# Mouse heart proteome after AAVMYO delivery of wild-type Rbm20 [1-286 of 573]

Wild-type mice received AAVMYO, an adeno-associated virus that targets cardiomyocytes, carrying wild-type Rbm20. Their hearts were compared with hearts from PBS-injected wild-type mice. RBM20 is a muscle splicing regulator whose targets include titin, and the experiment tests how raising its level affects the heart.

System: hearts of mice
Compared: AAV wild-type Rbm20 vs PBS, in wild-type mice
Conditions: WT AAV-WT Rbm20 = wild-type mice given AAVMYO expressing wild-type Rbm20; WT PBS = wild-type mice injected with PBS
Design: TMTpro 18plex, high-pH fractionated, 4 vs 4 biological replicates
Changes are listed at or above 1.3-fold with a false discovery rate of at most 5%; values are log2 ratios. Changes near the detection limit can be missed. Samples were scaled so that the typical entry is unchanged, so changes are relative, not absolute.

Of 3636 proteins compared, 306 were higher and 267 lower in “WT AAV-WT Rbm20” than in “WT PBS”.

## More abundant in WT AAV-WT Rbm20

| gene | log2 fold change | replicates agreeing | q |
| --- | --- | --- | --- |
| Comp | +2.9 | 2/2 | 0.01 |
| Fmod | +2.5 | 4/4 | 0.007 |
| Ltbp2 | +2.4 | 4/4 | 0.005 |
| Myh7 | +2.3 | 4/4 | 0.005 |
| Myl7 | +2.2 | 4/4 | 0.04 |
| Nppb | +2.2 | 4/4 | 0.01 |
| Myl4 | +2.1 | 4/4 | 0.05 |
| Postn | +2.0 | 4/4 | 0.005 |
| Thbs4 | +1.9 | 4/4 | 0.007 |
| Myl1 | +1.8 | 4/4 | 0.01 |
| Mybphl | +1.8 | 4/4 | 0.05 |
| Col12a1 | +1.8 | 4/4 | 0.007 |
| Lgals3 | +1.8 | 4/4 | 0.007 |
| Selenom | +1.8 | 2/2 | 0.009 |
| Xirp2 | +1.6 | 4/4 | 0.005 |
| Ccn2 | +1.5 | 4/4 | 0.02 |
| Cog8 | +1.5 | 4/4 | 0.007 |
| Prelp | +1.5 | 4/4 | 0.01 |
| Tnc | +1.5 | 2/2 | 0.05 |
| Bgn | +1.4 | 4/4 | 0.01 |
| Capg | +1.4 | 4/4 | 0.01 |
| Pcolce | +1.4 | 4/4 | 0.02 |
| Ahnak2 | +1.4 | 4/4 | 0.007 |
| Fbln2 | +1.4 | 4/4 | 0.01 |
| Nrap | +1.3 | 4/4 | 0.005 |
| Myl6b | +1.3 | 4/4 | 0.007 |
| Ltbp4 | +1.2 | 4/4 | 0.01 |
| Prkag2 | +1.2 | 4/4 | 0.03 |
| Rbp1 | +1.2 | 4/4 | 0.02 |
| Mxra7 | +1.2 | 4/4 | 0.01 |
| Efemp1 | +1.2 | 4/4 | 0.01 |
| Col14a1 | +1.2 | 4/4 | 0.04 |
| Igha | +1.2 | 4/4 | 0.02 |
| Aldh1b1 | +1.2 | 4/4 | 0.04 |
| Mfap5 | +1.2 | 4/4 | 0.007 |
| Sqstm1 | +1.2 | 2/2 | 0.02 |
| Synm | +1.1 | 4/4 | 0.02 |
| Enah | +1.1 | 4/4 | 0.007 |
| Trim47 | +1.1 | 4/4 | 0.01 |
| Fhl1 | +1.1 | 4/4 | 0.01 |
| Efhd2 | +1.1 | 4/4 | 0.008 |
| Vim | +1.1 | 4/4 | 0.02 |
| S100a10 | +1.1 | 4/4 | 0.005 |
| Anxa1 | +1.1 | 4/4 | 0.02 |
| Mvp | +1.1 | 4/4 | 0.01 |
| Tgm2 | +1.1 | 4/4 | 0.007 |
| Ace | +1.1 | 4/4 | 0.01 |
| Txndc5 | +1.0 | 4/4 | 0.01 |
| Map1a | +1.0 | 4/4 | 0.007 |
| Clu | +1.0 | 4/4 | 0.02 |
| Lum | +1.0 | 4/4 | 0.01 |
| Rtn4 | +1.0 | 4/4 | 0.01 |
| Ikbip | +1.0 | 4/4 | 0.02 |
| S100a11 | +1.0 | 4/4 | 0.03 |
| Gpx3 | +1.0 | 4/4 | 0.01 |
| Uchl1 | +1.0 | 4/4 | 0.01 |
| P4ha1 | +1.0 | 4/4 | 0.02 |
| Loxl2 | +1.0 | 2/2 | 0.02 |
| Csrp2 | +1.0 | 4/4 | 0.03 |
| Fbln5 | +1.0 | 4/4 | 0.01 |
| Hspa1b | +0.9 | 4/4 | 0.02 |
| Serpinb1a | +0.9 | 4/4 | 0.04 |
| Igfbp7 | +0.9 | 4/4 | 0.01 |
| Ckap4 | +0.9 | 4/4 | 0.01 |
| Fkbp7 | +0.9 | 4/4 | 0.02 |
| Anxa4 | +0.9 | 4/4 | 0.02 |
| Tgfbi | +0.9 | 4/4 | 0.007 |
| Rcn3 | +0.9 | 4/4 | 0.02 |
| Mfge8 | +0.9 | 4/4 | 0.009 |
| Flnc | +0.9 | 4/4 | 0.006 |
| Emilin1 | +0.9 | 4/4 | 0.01 |
| Pdlim3 | +0.9 | 4/4 | 0.01 |
| S100a13 | +0.9 | 4/4 | 0.02 |
| Ero1a | +0.9 | 4/4 | 0.02 |
| Jpt1 | +0.9 | 4/4 | 0.02 |
| P4hb | +0.8 | 4/4 | 0.03 |
| Calu | +0.8 | 4/4 | 0.02 |
| Ctsz | +0.8 | 4/4 | 0.007 |
| Col3a1 | +0.8 | 4/4 | 0.02 |
| S100a4 | +0.8 | 4/4 | 0.03 |
| Xirp1 | +0.8 | 4/4 | 0.007 |
| Ptms | +0.8 | 4/4 | 0.04 |
| Pgm5 | +0.8 | 4/4 | 0.007 |
| Arfgap3 | +0.8 | 4/4 | 0.03 |
| Sorbs2 | +0.8 | 4/4 | 0.007 |
| Tubb2a | +0.8 | 4/4 | 0.01 |
| Ptgis | +0.8 | 4/4 | 0.04 |
| Cryzl2 | +0.8 | 4/4 | 0.02 |
| D17h6s53e | +0.8 | 4/4 | 0.05 |
| Sod3 | +0.8 | 4/4 | 0.03 |
| Klhl40 | +0.8 | 4/4 | 0.007 |
| Aspn | +0.8 | 4/4 | 0.01 |
| Cotl1 | +0.8 | 4/4 | 0.03 |
| Cyb5r3 | +0.8 | 4/4 | 0.01 |
| Mrc2 | +0.8 | 4/4 | 0.01 |
| Ogn | +0.8 | 4/4 | 0.01 |
| Actn4 | +0.8 | 4/4 | 0.02 |
| Crip1 | +0.8 | 4/4 | 0.02 |
| Maoa | +0.8 | 4/4 | 0.01 |
| Map1b | +0.8 | 4/4 | 0.02 |
| Aldh18a1 | +0.8 | 4/4 | 0.01 |
| Tuba1c | +0.8 | 4/4 | 0.01 |
| App | +0.8 | 4/4 | 0.02 |
| Syncrip | +0.8 | 4/4 | 0.01 |
| Eef1a1 | +0.7 | 4/4 | 0.02 |
| Hspb7 | +0.7 | 4/4 | 0.007 |
| Hspb1 | +0.7 | 4/4 | 0.02 |
| Cnpy2 | +0.7 | 4/4 | 0.03 |
| Rpl3 | +0.7 | 4/4 | 0.01 |
| Sgce | +0.7 | 4/4 | 0.02 |
| Ppfia1 | +0.7 | 2/2 | 0.02 |
| Erp44 | +0.7 | 4/4 | 0.01 |
| Itga5 | +0.7 | 4/4 | 0.02 |
| Anxa2 | +0.7 | 4/4 | 0.01 |
| Rcn1 | +0.7 | 4/4 | 0.03 |
| Slmap | +0.7 | 4/4 | 0.007 |
| Pdlim4 | +0.7 | 4/4 | 0.02 |
| Lgmn | +0.7 | 4/4 | 0.01 |
| Htra1 | +0.7 | 4/4 | 0.02 |
| Sh3bgrl3 | +0.7 | 4/4 | 0.03 |
| Cpne3 | +0.7 | 4/4 | 0.02 |
| Txndc12 | +0.7 | 4/4 | 0.01 |
| Gnao1 | +0.7 | 4/4 | 0.03 |
| Cyp2d22 | +0.7 | 4/4 | 0.02 |
| Prps1 | +0.7 | 4/4 | 0.01 |
| Cltb | +0.7 | 4/4 | 0.01 |
| Tnxb | +0.7 | 4/4 | 0.007 |
| Ehd4 | +0.7 | 4/4 | 0.02 |
| Col1a2 | +0.7 | 4/4 | 0.03 |
| Lrg1 | +0.7 | 2/2 | 0.05 |
| Rbm3 | +0.7 | 4/4 | 0.01 |
| Rdh11 | +0.7 | 4/4 | 0.007 |
| Dpysl3 | +0.7 | 4/4 | 0.02 |
| Pfkp | +0.7 | 4/4 | 0.03 |
| Pabpc1 | +0.7 | 4/4 | 0.01 |
| Dbn1 | +0.7 | 4/4 | 0.02 |
| Ybx1 | +0.6 | 4/4 | 0.02 |
| Dusp28 | +0.6 | 2/2 | 0.03 |
| Fhl3 | +0.6 | 4/4 | 0.008 |
| Angptl2 | +0.6 | 4/4 | 0.01 |
| Dnajb11 | +0.6 | 4/4 | 0.02 |
| Aldh1a1 | +0.6 | 4/4 | 0.03 |
| Fkbp10 | +0.6 | 4/4 | 0.02 |

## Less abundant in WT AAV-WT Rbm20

| gene | log2 fold change | replicates agreeing | q |
| --- | --- | --- | --- |
| mt-Nd2 | -1.3 | 4/4 | 0.02 |
| As3mt | -1.1 | 4/4 | 0.02 |
| Plin2 | -1.1 | 4/4 | 0.01 |
| Trim7 | -1.1 | 2/2 | 0.01 |
| Dbt | -1.0 | 4/4 | 0.02 |
| Abcc9 | -1.0 | 4/4 | 0.02 |
| Rxrg | -1.0 | 2/2 | 0.01 |
| Mtnd5 | -0.9 | 4/4 | 0.02 |
| Bckdhb | -0.9 | 4/4 | 0.02 |
| Dglucy | -0.9 | 4/4 | 0.02 |
| Coq10a | -0.9 | 4/4 | 0.01 |
| Caskin2 | -0.9 | 2/2 | 0.02 |
| Mt-Cyb | -0.9 | 4/4 | 0.01 |
| Timm10 | -0.9 | 4/4 | 0.007 |
| Isoc2a | -0.9 | 4/4 | 0.02 |
| Bckdha | -0.9 | 4/4 | 0.01 |
| Cab39l | -0.8 | 4/4 | 0.02 |
| Mtnd4 | -0.8 | 4/4 | 0.02 |
| Slc2a4 | -0.8 | 4/4 | 0.03 |
| Sucla2 | -0.8 | 4/4 | 0.03 |
| Coq3 | -0.8 | 4/4 | 0.01 |
| Rpl3l | -0.8 | 4/4 | 0.02 |
| Pex1 | -0.8 | 4/4 | 0.01 |
| Cpt2 | -0.7 | 4/4 | 0.01 |
| Tmem143 | -0.7 | 4/4 | 0.01 |
| Plin5 | -0.7 | 4/4 | 0.02 |
| Fars2 | -0.7 | 4/4 | 0.03 |
| Slc25a3 | -0.7 | 4/4 | 0.03 |
| Trdn | -0.7 | 4/4 | 0.01 |
| Ppip5k2 | -0.7 | 4/4 | 0.02 |
| Nubpl | -0.7 | 4/4 | 0.01 |
| Ak4 | -0.7 | 4/4 | 0.02 |
| Pxmp2 | -0.7 | 4/4 | 0.02 |
| Hsd17b8 | -0.7 | 4/4 | 0.02 |
| Tnfaip8 | -0.7 | 4/4 | 0.02 |
| Hacd1 | -0.7 | 4/4 | 0.04 |
| Tha1 | -0.7 | 4/4 | 0.02 |
| Gpt | -0.7 | 4/4 | 0.02 |
| L2hgdh | -0.7 | 4/4 | 0.01 |
| Ogdhl | -0.7 | 4/4 | 0.02 |
| Ca4 | -0.7 | 4/4 | 0.04 |
| Gpn1 | -0.7 | 4/4 | 0.02 |
| Mtco1 | -0.7 | 4/4 | 0.005 |
| Coq8a | -0.7 | 4/4 | 0.01 |
| Atpaf1 | -0.7 | 4/4 | 0.03 |
| Abcb8 | -0.7 | 4/4 | 0.02 |
| Cbr4 | -0.7 | 4/4 | 0.04 |
| Aldh6a1 | -0.7 | 4/4 | 0.01 |
| Gsk3a | -0.7 | 4/4 | 0.03 |
| Pon1 | -0.7 | 4/4 | 0.01 |
| Dtd1 | -0.7 | 4/4 | 0.02 |
| Gys1 | -0.7 | 4/4 | 0.02 |
| Reep1 | -0.7 | 2/2 | 0.03 |
| Slc25a42 | -0.7 | 4/4 | 0.02 |
| Ears2 | -0.6 | 4/4 | 0.02 |
| Gstk1 | -0.6 | 4/4 | 0.01 |
| Rtn2 | -0.6 | 4/4 | 0.03 |
| Sirt3 | -0.6 | 4/4 | 0.02 |
| Plin3 | -0.6 | 4/4 | 0.02 |
| Fastkd2 | -0.6 | 4/4 | 0.02 |
| Kcnj11 | -0.6 | 4/4 | 0.03 |
| Ppcs | -0.6 | 4/4 | 0.03 |
| Slc25a20 | -0.6 | 4/4 | 0.02 |
| Hspd1 | -0.6 | 4/4 | 0.02 |
| Mterf2 | -0.6 | 4/4 | 0.01 |
| Gja1 | -0.6 | 4/4 | 0.04 |
| Slc20a2 | -0.6 | 4/4 | 0.02 |
| Lrrc39 | -0.6 | 4/4 | 0.01 |
| Sdr39u1 | -0.6 | 4/4 | 0.01 |
| Timmdc1 | -0.6 | 4/4 | 0.02 |
| Fah | -0.6 | 4/4 | 0.02 |
| Vwa8 | -0.6 | 4/4 | 0.03 |
| Acad11 | -0.6 | 4/4 | 0.02 |
| Coq9 | -0.6 | 4/4 | 0.02 |
| Mcat | -0.6 | 4/4 | 0.01 |
| Clasp2 | -0.6 | 4/4 | 0.01 |
| Afg1l | -0.6 | 4/4 | 0.03 |
| Etfdh | -0.6 | 4/4 | 0.01 |
| Ceacam1 | -0.6 | 4/4 | 0.04 |
| Hk2 | -0.6 | 4/4 | 0.01 |
| Hadhb | -0.6 | 4/4 | 0.02 |
| Parl | -0.6 | 4/4 | 0.01 |
| Ppm1k | -0.6 | 2/2 | 0.04 |
| Tmem177 | -0.6 | 4/4 | 0.05 |
| Tiprl | -0.6 | 4/4 | 0.01 |
| Hsdl2 | -0.6 | 4/4 | 0.02 |
| Oxld1 | -0.6 | 4/4 | 0.02 |
| Uchl3 | -0.6 | 4/4 | 0.03 |
| Pzp | -0.6 | 4/4 | 0.03 |
| Hadha | -0.6 | 4/4 | 0.02 |
| Chchd7 | -0.6 | 4/4 | 0.03 |
| Coq7 | -0.5 | 4/4 | 0.01 |
| Nudt6 | -0.5 | 4/4 | 0.01 |
| Aqp1 | -0.5 | 4/4 | 0.05 |
| Coq5 | -0.5 | 4/4 | 0.03 |
| Nt5c1a | -0.5 | 4/4 | 0.02 |
| Slc25a4 | -0.5 | 4/4 | 0.03 |
| Acyp2 | -0.5 | 4/4 | 0.03 |
| Ucp3 | -0.5 | 4/4 | 0.04 |
| Eci2 | -0.5 | 4/4 | 0.04 |
| Syngr2 | -0.5 | 4/4 | 0.04 |
| Cpt1b | -0.5 | 4/4 | 0.03 |
| Cav3 | -0.5 | 4/4 | 0.03 |
| Pln | -0.5 | 4/4 | 0.04 |
| Mtfp1 | -0.5 | 4/4 | 0.02 |
| Ca14 | -0.5 | 4/4 | 0.01 |
| Slc25a13 | -0.5 | 4/4 | 0.02 |
| Slc25a11 | -0.5 | 4/4 | 0.02 |
| Mmaa | -0.5 | 4/4 | 0.03 |
| Ptcd2 | -0.5 | 4/4 | 0.05 |
| Naprt | -0.5 | 4/4 | 0.03 |
| Ckm | -0.5 | 4/4 | 0.03 |
| Hook1 | -0.5 | 4/4 | 0.01 |
| Jph2 | -0.5 | 4/4 | 0.02 |
| Chkb | -0.5 | 4/4 | 0.01 |
| Them4 | -0.5 | 4/4 | 0.05 |
| Hrc | -0.5 | 4/4 | 0.02 |
| Nup214 | -0.5 | 2/2 | 0.03 |
| Bpgm | -0.5 | 4/4 | 0.03 |
| Cox7a1 | -0.5 | 4/4 | 0.02 |
| Acacb | -0.5 | 4/4 | 0.02 |
| Chchd1 | -0.5 | 4/4 | 0.01 |
| Hadh | -0.5 | 4/4 | 0.02 |
| Uqcr10 | -0.5 | 4/4 | 0.01 |
| Crat | -0.5 | 4/4 | 0.01 |
| Macrod1 | -0.5 | 4/4 | 0.02 |
| Echdc1 | -0.5 | 4/4 | 0.02 |
| Aars2 | -0.5 | 4/4 | 0.02 |
| Apoa2 | -0.5 | 4/4 | 0.02 |
| Cacna2d1 | -0.5 | 4/4 | 0.009 |
| Slc25a34 | -0.5 | 4/4 | 0.02 |
| Sesn1 | -0.5 | 4/4 | 0.03 |
| Acad8 | -0.5 | 4/4 | 0.03 |
| Dut | -0.5 | 4/4 | 0.02 |
| Abhd11 | -0.5 | 4/4 | 0.03 |
| Ldhb | -0.5 | 4/4 | 0.03 |
| Dmac2l | -0.5 | 4/4 | 0.02 |
| Mpc1 | -0.5 | 4/4 | 0.02 |
| Mmab | -0.5 | 4/4 | 0.02 |
| Ak1 | -0.5 | 4/4 | 0.02 |
| Timm44 | -0.5 | 4/4 | 0.02 |
| Mob2 | -0.5 | 4/4 | 0.03 |
| Abcb7 | -0.5 | 4/4 | 0.03 |

Extracellular matrix and fibrosis proteins rise in the treated hearts, including Comp, fibromodulin, periostin, Col12a1, Ccn2, tenascin and biglycan. Nppb and the fetal or beta myosin isoforms Myh7, Myl4 and Myl7 rise with them. Branched-chain keto-acid dehydrogenase subunits, mitochondrially encoded complex I chains, Cpt2 and the glucose transporter Slc2a4 fall, and because Myl4 and Myl7 are also atrial isoforms, some contribution from uneven atrial tissue cannot be excluded.